# Bacteroides thetaiotaomicron nqrF – Na(+)-translocating NADH-quinone reductase subunit F

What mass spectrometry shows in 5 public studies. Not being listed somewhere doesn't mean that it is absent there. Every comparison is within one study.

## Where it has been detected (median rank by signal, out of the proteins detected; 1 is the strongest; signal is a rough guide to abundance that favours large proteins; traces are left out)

- cultured cells  rank 280 of 1900 (4 studies, 170 to 420)
- cultured cells (Bacteroides thetaiotaomicron with Agathobacter rectalis)  rank 370 of 2000 (1 study)

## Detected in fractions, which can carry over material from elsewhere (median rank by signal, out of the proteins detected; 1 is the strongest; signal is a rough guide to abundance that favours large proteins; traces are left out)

- cultured cells, membranes  rank 8 of 3200 (1 study)